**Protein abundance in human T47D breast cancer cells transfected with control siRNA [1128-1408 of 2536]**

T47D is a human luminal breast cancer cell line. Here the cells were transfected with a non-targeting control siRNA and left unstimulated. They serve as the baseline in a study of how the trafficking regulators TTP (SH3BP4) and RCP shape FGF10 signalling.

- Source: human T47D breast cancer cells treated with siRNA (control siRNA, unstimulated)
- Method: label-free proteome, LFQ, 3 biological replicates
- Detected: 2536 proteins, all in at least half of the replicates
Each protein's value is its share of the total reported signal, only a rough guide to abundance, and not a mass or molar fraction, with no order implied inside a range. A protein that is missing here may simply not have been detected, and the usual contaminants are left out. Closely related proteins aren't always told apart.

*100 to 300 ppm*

| symbol | protein id | name |
| --- | --- | --- |
| ATAD3A | Q9NVI7 | ATPase family AAA domain-containing protein 3A |
| CBR3 | O75828 | Carbonyl reductase [NADPH] 3 |
| CBX3 | Q13185 | Chromobox protein homolog 3 |
| CISD2 | Q8N5K1 | CDGSH iron-sulfur domain-containing protein 2 |
| CLIP1 | P30622 | CAP-Gly domain-containing linker protein 1 |
| CUL4B | Q13620 | Cullin-4B |
| DYNC1LI1 | Q9Y6G9 | Cytoplasmic dynein 1 light intermediate chain 1 |
| EIF5 | P55010 | Eukaryotic translation initiation factor 5 |
| ENOPH1 | Q9UHY7 | Enolase-phosphatase E1 |
| ERO1A | Q96HE7 | ERO1-like protein alpha |
| FKBP5 | Q13451 | Peptidyl-prolyl cis-trans isomerase FKBP5 |
| GAMT | Q14353 | Guanidinoacetate N-methyltransferase |
| GPKOW | Q92917 | G-patch domain and KOW motifs-containing protein |
| GRSF1 | Q12849 | G-rich sequence factor 1 |
| HCCS | P53701 | Holocytochrome c-type synthase |
| HEXIM1 | O94992 | Protein HEXIM1 |
| HPCAL1 | P37235 | Hippocalcin-like protein 1 |
| MCFD2 | Q8NI22 | Multiple coagulation factor deficiency protein 2 |
| MRPL3 | P09001 | Large ribosomal subunit protein uL3m |
| MRTO4 | Q9UKD2 | mRNA turnover protein 4 homolog |
| NAGK | Q9UJ70 | N-acetyl-D-glucosamine kinase |
| NDUFS8 | O00217 | NADH dehydrogenase [ubiquinone] iron-sulfur protein 8, mitochondrial |
| NDUFV2 | P19404 | NADH dehydrogenase [ubiquinone] flavoprotein 2, mitochondrial |
| NUMA1 | Q14980 | Nuclear mitotic apparatus protein 1 |
| PACSIN2 | Q9UNF0 | Protein kinase C and casein kinase substrate in neurons protein 2 |
| PBK | Q96KB5 | Lymphokine-activated killer T-cell-originated protein kinase |
| PDLIM5 | Q96HC4 | PDZ and LIM domain protein 5 |
| PHPT1 | Q9NRX4 | 14 kDa phosphohistidine phosphatase |
| PPP1CB | P62140 | Serine/threonine-protein phosphatase PP1-beta catalytic subunit |
| PRKACA | P17612 | cAMP-dependent protein kinase catalytic subunit alpha |
| PRPS2 | P11908 | Ribose-phosphate pyrophosphokinase 2 |
| PRRC2C | Q9Y520 | Protein PRRC2C |
| PSMG1 | O95456 | Proteasome assembly chaperone 1 |
| PTRHD1 | Q6GMV3 | Putative peptidyl-tRNA hydrolase PTRHD1 |
| PURA | Q00577 | Transcriptional activator protein Pur-alpha |
| RPA2 | P15927 | Replication protein A 32 kDa subunit |
| SCRIB | Q14160 | Protein scribble homolog |
| SLC7A5 | Q01650 | Large neutral amino acids transporter small subunit 1 |
| SNX12 | Q9UMY4 | Sorting nexin-12 |
| SPCS3 | P61009 | Signal peptidase complex subunit 3 |
| TBL2 | Q9Y4P3 | Transducin beta-like protein 2 |
| TMEM43 | Q9BTV4 | Transmembrane protein 43 |
| TRNT1 | Q96Q11 | CCA tRNA nucleotidyltransferase 1, mitochondrial |
| TSR1 | Q2NL82 | Pre-rRNA-processing protein TSR1 homolog |
| TYMP | P19971 | Thymidine phosphorylase |
| TYMS | P04818 | Thymidylate synthase |
| UBXN1 | Q04323 | UBX domain-containing protein 1 |
| UROD | P06132 | Uroporphyrinogen decarboxylase |
| VASP | P50552 | Vasodilator-stimulated phosphoprotein |

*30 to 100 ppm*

| gene | accession | description |
| --- | --- | --- |
| ACAD9 | Q9H845 | Complex I assembly factor ACAD9, mitochondrial |
| ADA | P00813 | Adenosine deaminase |
| ADSS2 | P30520 | Adenylosuccinate synthetase isozyme 2 |
| AFG3L2 | Q9Y4W6 | Mitochondrial inner membrane m-AAA protease component AFG3L2 |
| AHCYL1/AHCYL2 | O43865 | S-adenosylhomocysteine hydrolase-like protein 1 |
| AIP | O00170 | AH receptor-interacting protein |
| ALDH1B1 | P30837 | Aldehyde dehydrogenase X, mitochondrial |
| ALDH3A2 | P51648 | Aldehyde dehydrogenase family 3 member A2 |
| AP3D1 | O14617 | AP-3 complex subunit delta-1 |
| APMAP | Q9HDC9 | Adipocyte plasma membrane-associated protein |
| APPL1 | Q9UKG1 | DCC-interacting protein 13-alpha |
| ARHGAP1 | Q07960 | Rho GTPase-activating protein 1 |
| ARMT1 | Q9H993 | Damage-control phosphatase ARMT1 |
| ARPC1A | Q92747 | Actin-related protein 2/3 complex subunit 1A |
| ATP1B1 | P05026 | Sodium/potassium-transporting ATPase subunit beta-1 |
| ATP6V1E1 | P36543 | V-type proton ATPase subunit E 1 |
| BID | P55957 | BH3-interacting domain death agonist |
| BPNT1 | O95861 | 3'(2'),5'-bisphosphate nucleotidase 1 |
| BROX | Q5VW32 | BRO1 domain-containing protein BROX |
| CAB39 | Q9Y376 | Calcium-binding protein 39 |
| CARM1 | Q86X55 | Histone-arginine methyltransferase CARM1 |
| CAT | P04040 | Catalase |
| CD109 | Q6YHK3 | CD109 antigen |
| CD44 | P16070 | CD44 antigen |
| CD99 | P14209 | CD99 antigen |
| CDKN2AIP | Q9NXV6 | CDKN2A-interacting protein |
| CELF1 | Q92879 | CUGBP Elav-like family member 1 |
| CFL2 | Q9Y281 | Cofilin-2 |
| CHD4 | Q14839 | Chromodomain-helicase-DNA-binding protein 4 |
| CKS1B | P61024 | Cyclin-dependent kinases regulatory subunit 1 |
| CLPP | Q16740 | ATP-dependent Clp protease proteolytic subunit, mitochondrial |
| CLPX | O76031 | ATP-dependent clpX-like chaperone, mitochondrial |
| CNDP2 | Q96KP4 | Cytosolic non-specific dipeptidase |
| COBLL1 | Q53SF7 | Cordon-bleu protein-like 1 |
| COPS8 | Q99627 | COP9 signalosome complex subunit 8 |
| CORO1C | Q9ULV4 | Coronin-1C |
| COX6B1 | P14854 | Cytochrome c oxidase subunit 6B1 |
| COX6C | P09669 | Cytochrome c oxidase subunit 6C |
| CPM | P14384 | Carboxypeptidase M |
| CSPG4 | Q6UVK1 | Chondroitin sulfate proteoglycan 4 |
| CTBP1 | Q13363 | C-terminal-binding protein 1 |
| CTNNBL1 | Q8WYA6 | Beta-catenin-like protein 1 |
| CUL1 | Q13616 | Cullin-1 |
| CUTA | O60888 | Protein CutA |
| CYB5R1 | Q9UHQ9 | NADH-cytochrome b5 reductase 1 |
| CZIB | Q9NWV4 | CXXC motif containing zinc binding protein |
| DCXR | Q7Z4W1 | L-xylulose reductase |
| DDX21 | Q9NR30 | Nucleolar RNA helicase 2 |
| DHRS7 | Q9Y394 | Dehydrogenase/reductase SDR family member 7 |
| DHTKD1 | Q96HY7 | 2-oxoadipate dehydrogenase complex component E1 |
| DIS3 | Q9Y2L1 | Exosome complex exonuclease RRP44 |
| DNAJA3 | Q96EY1 | DnaJ homolog subfamily A member 3, mitochondrial |
| DNAJB11 | Q9UBS4 | DnaJ homolog subfamily B member 11 |
| DNPEP | Q9ULA0 | Aspartyl aminopeptidase |
| DPP3 | Q9NY33 | Dipeptidyl peptidase 3 |
| DRG1 | Q9Y295 | Developmentally-regulated GTP-binding protein 1 |
| DUSP3 | P51452 | Dual specificity protein phosphatase 3 |
| ECI2 | O75521 | Enoyl-CoA delta isomerase 2 |
| EEA1 | Q15075 | Early endosome antigen 1 |
| EIF3J | O75822 | Eukaryotic translation initiation factor 3 subunit J |
| EIF4A2 | Q14240 | Eukaryotic initiation factor 4A-II |
| EIF4B | P23588 | Eukaryotic translation initiation factor 4B |
| ELAC2 | Q9BQ52 | Zinc phosphodiesterase ELAC protein 2 |
| EMD | P50402 | Emerin |
| EML2 | O95834 | Echinoderm microtubule-associated protein-like 2 |
| ENSA | O43768 | Alpha-endosulfine |
| ERLIN2 | O94905 | Erlin-2 |
| ERMP1 | Q7Z2K6 | Endoplasmic reticulum metallopeptidase 1 |
| ETHE1 | O95571 | Persulfide dioxygenase ETHE1, mitochondrial |
| FAF2 | Q96CS3 | FAS-associated factor 2 |
| FAM114A1 | Q8IWE2 | Protein NOXP20 |
| FIS1 | Q9Y3D6 | Mitochondrial fission 1 protein |
| GALK1 | P51570 | Galactokinase |
| GAPVD1 | Q14C86 | GTPase-activating protein and VPS9 domain-containing protein 1 |
| GBA1 | P04062 | Lysosomal acid glucosylceramidase |
| GCDH | Q92947 | Glutaryl-CoA dehydrogenase, mitochondrial |
| GCSH | P23434 | Glycine cleavage system H protein, mitochondrial |
| GFM1 | Q96RP9 | Elongation factor G, mitochondrial |
| GLS | O94925 | Glutaminase kidney isoform, mitochondrial |
| GMDS | O60547 | GDP-mannose 4,6 dehydratase |
| GNB1 | P62873 | Guanine nucleotide-binding protein G(I)/G(S)/G(T) subunit beta-1 |
| GNL1 | P36915 | Guanine nucleotide-binding protein-like 1 |
| GNPDA1 | P46926 | Glucosamine-6-phosphate deaminase 1 |
| GNPNAT1 | Q96EK6 | Glucosamine 6-phosphate N-acetyltransferase |
| GYS1 | P13807 | Glycogen [starch] synthase, muscle |
| HIBADH | P31937 | 3-hydroxyisobutyrate dehydrogenase, mitochondrial |
| HK1 | P19367 | Hexokinase-1 |
| HM13 | Q8TCT9 | Signal peptide peptidase |
| HMOX2 | P30519 | Heme oxygenase 2 |
| HNRNPH1 | P31943 | Heterogeneous nuclear ribonucleoprotein H |
| HSD17B11 | Q8NBQ5 | Estradiol 17-beta-dehydrogenase 11 |
| IARS2 | Q9NSE4 | Isoleucine--tRNA ligase, mitochondrial |
| IDI1 | Q13907 | Isopentenyl-diphosphate Delta-isomerase 1 |
| IFI35 | P80217 | Interferon-induced 35 kDa protein |
| IFT25 | Q9Y547 | Intraflagellar transport protein 25 homolog |
| IGF2BP3 | O00425 | Insulin-like growth factor 2 mRNA-binding protein 3 |
| ILKAP | Q9H0C8 | Integrin-linked kinase-associated serine/threonine phosphatase 2C |
| IMPDH1 | P20839 | Inosine-5'-monophosphate dehydrogenase 1 |
| JUP | P14923 | Junction plakoglobin |
| KIF11 | P52732 | Kinesin-like protein KIF11 |
| LIMCH1 | Q9UPQ0 | LIM and calponin homology domains-containing protein 1 |
| LSM2 | Q9Y333 | U6 snRNA-associated Sm-like protein LSm2 |
| LSM3 | P62310 | U6 snRNA-associated Sm-like protein LSm3 |
| MAN2B1 | O00754 | Lysosomal alpha-mannosidase |
| MAP2K6 | P52564 | Dual specificity mitogen-activated protein kinase kinase 6 |
| MAP7 | Q14244 | Ensconsin |
| MCU | Q8NE86 | Calcium uniporter protein, mitochondrial |
| MESD | Q14696 | LRP chaperone MESD |
| MGST3 | O14880 | Glutathione S-transferase 3, mitochondrial |
| MLEC | Q14165 | Malectin |
| MOV10 | Q9HCE1 | Helicase MOV-10 |
| MRPL13 | Q9BYD1 | Large ribosomal subunit protein uL13m |
| MRPL15 | Q9P015 | Large ribosomal subunit protein uL15m |
| MRPL39 | Q9NYK5 | Large ribosomal subunit protein mL39 |
| MRPL4 | Q9BYD3 | Large ribosomal subunit protein uL4m |
| MRPL45 | Q9BRJ2 | Large ribosomal subunit protein mL45 |
| MRPL46 | Q9H2W6 | Large ribosomal subunit protein mL46 |
| MSI2 | Q96DH6 | RNA-binding protein Musashi homolog 2 |
| MTDH | Q86UE4 | Protein LYRIC |
| MYDGF | Q969H8 | Myeloid-derived growth factor |
| NADK2 | Q4G0N4 | NAD kinase 2, mitochondrial |
| NAP1L1 | P55209 | Nucleosome assembly protein 1-like 1 |
| NCAPG | Q9BPX3 | Condensin complex subunit 3 |
| NCLN | Q969V3 | BOS complex subunit NCLN |
| NDRG3 | Q9UGV2 | Protein NDRG3 |
| NDUFA10 | O95299 | NADH dehydrogenase [ubiquinone] 1 alpha subcomplex subunit 10, mitochondrial |
| NDUFA13 | Q9P0J0 | NADH dehydrogenase [ubiquinone] 1 alpha subcomplex subunit 13 |
| NDUFA4 | O00483 | Cytochrome c oxidase subunit NDUFA4 |
| NDUFS5 | O43920 | NADH dehydrogenase [ubiquinone] iron-sulfur protein 5 |
| NDUFV1 | P49821 | NADH dehydrogenase [ubiquinone] flavoprotein 1, mitochondrial |
| NIPSNAP1 | Q9BPW8 | Protein NipSnap homolog 1 |
| NIT2 | Q9NQR4 | Omega-amidase NIT2 |
| NMI | Q13287 | N-myc-interactor |
| NOSIP | Q9Y314 | Nitric oxide synthase-interacting protein |
| NPLOC4 | Q8TAT6 | Nuclear protein localization protein 4 homolog |
| NSFL1C | Q9UNZ2 | NSFL1 cofactor p47 |
| NT5C2 | P49902 | Cytosolic purine 5'-nucleotidase |
| NTMT1 | Q9BV86 | N-terminal Xaa-Pro-Lys N-methyltransferase 1 |
| NUFIP2 | Q7Z417 | FMR1-interacting protein NUFIP2 |
| NUP214 | P35658 | Nuclear pore complex protein Nup214 |
| OXSR1 | O95747 | Serine/threonine-protein kinase OSR1 |
| PABPN1/BCL2L2 | Q86U42 | Polyadenylate-binding protein 2 |
| PAK2 | Q13177 | Serine/threonine-protein kinase PAK 2 |
| PDCD10 | Q9BUL8 | Programmed cell death protein 10 |
| PFDN1 | O60925 | Prefoldin subunit 1 |
| PHB1 | P35232 | Prohibitin 1 |
| PKN2 | Q16513 | Serine/threonine-protein kinase N2 |
| PLD3 | Q8IV08 | 5'-3' exonuclease PLD3 |
| PLXNB2 | O15031 | Plexin-B2 |
| PNPO | Q9NVS9 | Pyridoxine-5'-phosphate oxidase |
| PODXL | O00592 | Podocalyxin |
| POFUT1 | Q9H488 | GDP-fucose protein O-fucosyltransferase 1 |
| POLR2H | P52434 | DNA-directed RNA polymerases I, II, and III subunit RPABC3 |
| PPIF | P30405 | Peptidyl-prolyl cis-trans isomerase F, mitochondrial |
| PPP1CA | P62136 | Serine/threonine-protein phosphatase PP1-alpha catalytic subunit |
| PPP1R12A | O14974 | Protein phosphatase 1 regulatory subunit 12A |
| PREP | P48147 | Prolyl endopeptidase |
| PRPF40A | O75400 | Pre-mRNA-processing factor 40 homolog A |
| PRPF6 | O94906 | Pre-mRNA-processing factor 6 |
| PRPSAP2 | O60256 | Phosphoribosyl pyrophosphate synthase-associated protein 2 |
| PSMB8 | P28062 | Proteasome subunit beta type-8 |
| PSME3IP1 | Q9GZU8 | PSME3-interacting protein |
| PSMG2 | Q969U7 | Proteasome assembly chaperone 2 |
| PTPA | Q15257 | Serine/threonine-protein phosphatase 2A activator |
| PTPN1 | P18031 | Tyrosine-protein phosphatase non-receptor type 1 |
| PTPN11 | Q06124 | Tyrosine-protein phosphatase non-receptor type 11 |
| QDPR | P09417 | Dihydropteridine reductase |
| RAB13 | P51153 | Ras-related protein Rab-13 |
| RAB1B | Q9H0U4 | Ras-related protein Rab-1B |
| RAB8A/RAB8B | P61006 | Ras-related protein Rab-8A |
| RAE1 | P78406 | mRNA export factor RAE1 |
| RAI14 | Q9P0K7 | Ankycorbin |
| RANBP3 | Q9H6Z4 | Ran-binding protein 3 |
| RARS1 | P54136 | Arginine--tRNA ligase, cytoplasmic |
| RAVER1 | Q8IY67 | Ribonucleoprotein PTB-binding 1 |
| RBM14 | Q96PK6 | RNA-binding protein 14 |
| RBM25 | P49756 | RNA-binding protein 25 |
| RBMX/RBMXL1 | P38159 | RNA-binding motif protein, X chromosome |
| RBP7 | Q96R05 | Retinoid-binding protein 7 |
| RDH10 | Q8IZV5 | Retinol dehydrogenase 10 |
| REXO2 | Q9Y3B8 | Oligoribonuclease, mitochondrial |
| RFC2 | P35250 | Replication factor C subunit 2 |
| RPRD1B | Q9NQG5 | Regulation of nuclear pre-mRNA domain-containing protein 1B |
| RSU1 | Q15404 | Ras suppressor protein 1 |
| S100A10 | P60903 | Protein S100-A10 |
| SACM1L | Q9NTJ5 | Phosphatidylinositol-3-phosphatase SAC1 |
| SCFD1 | Q8WVM8 | Sec1 family domain-containing protein 1 |
| SDF4 | Q9BRK5 | 45 kDa calcium-binding protein |
| SEC23B | Q15437 | Protein transport protein Sec23B |
| SEC61A1 | P61619 | Protein transport protein Sec61 subunit alpha isoform 1 |
| SELENBP1 | Q13228 | Methanethiol oxidase |
| SEPTIN6 | Q14141 | Septin-6 |
| SF3A2 | Q15428 | Splicing factor 3A subunit 2 |
| SGTA | O43765 | Small glutamine-rich tetratricopeptide repeat-containing protein alpha |
| SH3BGRL | O75368 | Adapter SH3BGRL |
| SH3GL1 | Q99961 | Endophilin-A2 |
| SHMT1 | P34896 | Serine hydroxymethyltransferase, cytosolic |
| SLC16A1 | P53985 | Monocarboxylate transporter 1 |
| SLC16A3 | O15427 | Monocarboxylate transporter 4 |
| SLC25A12 | O75746 | Electrogenic aspartate/glutamate antiporter SLC25A12, mitochondrial |
| SLC2A1 | P11166 | Solute carrier family 2, facilitated glucose transporter member 1 |
| SMAP | O00193 | Small acidic protein |
| SNRNP40 | Q96DI7 | U5 small nuclear ribonucleoprotein 40 kDa protein |
| SNX9 | Q9Y5X1 | Sorting nexin-9 |
| SRPRB | Q9Y5M8 | Signal recognition particle receptor subunit beta |
| SRSF11 | Q05519 | Serine/arginine-rich splicing factor 11 |
| SRSF2 | Q01130 | Serine/arginine-rich splicing factor 2 |
| SUCLA2 | Q9P2R7 | Succinate--CoA ligase [ADP-forming] subunit beta, mitochondrial |
| SUSD2 | Q9UGT4 | Sushi domain-containing protein 2 |
| TBC1D15 | Q8TC07 | TBC1 domain family member 15 |
| THOC1 | Q96FV9 | THO complex subunit 1 |
| TICAM2/TMED7 | Q86XR7 | TIR domain-containing adapter molecule 2 |
| TMT1A | Q9H8H3 | Thiol S-methyltransferase TMT1A |
| TNPO3 | Q9Y5L0 | Transportin-3 |
| TPD52 | P55327 | Tumor protein D52 |
| TPP1 | O14773 | Tripeptidyl-peptidase 1 |
| TSFM | P43897 | Elongation factor Ts, mitochondrial |
| TTC1 | Q99614 | Tetratricopeptide repeat protein 1 |
| TUBB4A | P04350 | Tubulin beta-4A chain |
| TWF2 | Q6IBS0 | Twinfilin-2 |
| TXLNA | P40222 | Alpha-taxilin |
| TXNDC12 | O95881 | Thioredoxin domain-containing protein 12 |
| TXNL1 | O43396 | Thioredoxin-like protein 1 |
| UBA3 | Q8TBC4 | NEDD8-activating enzyme E1 catalytic subunit |
| UBE2Z | Q9H832 | Ubiquitin-conjugating enzyme E2 Z |
| UBE3C | Q15386 | Ubiquitin-protein ligase E3C |
| UCHL3 | P15374 | Ubiquitin carboxyl-terminal hydrolase isozyme L3 |
| UFD1 | Q92890 | Ubiquitin recognition factor in ER-associated degradation protein 1 |
| VPS4A | Q9UN37 | Vacuolar protein sorting-associated protein 4A |
| XPOT | O43592 | Exportin-T |
| XRN2 | Q9H0D6 | 5'-3' exoribonuclease 2 |
| ZYX | Q15942 | Zyxin |